PF3D7_0317800 – 26S proteasome non-ATPase regulatory subunit 9, putative in Plasmodium falciparum

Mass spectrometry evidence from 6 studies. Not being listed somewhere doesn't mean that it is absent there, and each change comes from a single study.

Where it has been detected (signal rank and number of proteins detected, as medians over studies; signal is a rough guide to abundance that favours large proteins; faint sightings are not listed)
- asexual blood stage (Plasmodium falciparum with Homo sapiens)	no. 720 of 5900 (1 study)
- cultured cells	no. 1000 of 3800 (2 studies, 1000 to 1100)
- cultured cells (Plasmodium falciparum with Homo sapiens)	no. 1200 of 2500 (1 study)
- stage V gametocytes	no. 1200 of 2300 (1 study)
- gametocytes	no. 2300 of 4300 (1 study)

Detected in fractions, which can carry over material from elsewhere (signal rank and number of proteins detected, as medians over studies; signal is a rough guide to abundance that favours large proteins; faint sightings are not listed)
- gametocytes, 25-35% sucrose fraction	no. 460 of 1600 (1 study)